Bos taurus SNW1 – SNW domain-containing protein 1 [Q1JQE0]

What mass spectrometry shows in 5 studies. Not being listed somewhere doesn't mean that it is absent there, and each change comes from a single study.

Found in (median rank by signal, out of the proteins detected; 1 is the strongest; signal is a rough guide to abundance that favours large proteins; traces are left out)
- testis; rank 900 of 4400 (1 study)
- myoblasts; rank 1700 of 4800 (1 study)
- anterior pituitary; rank 2100 of 3800 (1 study)
- granulosa cells; rank 2800 of 4100 (1 study)
- arcuate nucleus; rank 3000 of 4300 (1 study)

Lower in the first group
- conventional differentiation medium vs undifferentiated myoblasts in myoblast medium — primary bovine myoblast lines derived from skeletal muscle and expanded in culture — 1.6x (n=2)